TG 16:0_18:3_22:6

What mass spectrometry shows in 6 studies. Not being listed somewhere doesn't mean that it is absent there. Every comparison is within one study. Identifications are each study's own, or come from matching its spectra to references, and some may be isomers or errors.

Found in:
- skeletal muscle (Danio rerio) — 1 study
- subcutaneous adipose tissue (Homo sapiens) — 1 study
- visceral adipose tissue (Homo sapiens) — 1 study
- blood serum (Homo sapiens) — 1 study
- white adipose tissue (Homo sapiens) — 1 study
- liver (Mus musculus) — 1 study
- blood plasma (Mus musculus) — 1 study
- perigonadal white adipose tissue (Mus musculus) — 1 study

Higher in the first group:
- subcutaneous white adipose tissue pools from humans | obese vs lean, subcutaneous depot | 2.9x (n=3)

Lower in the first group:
- perigonadal white adipose tissue of adult mice | adipocyte-specific ATGL knockout vs control | 3x (n=4)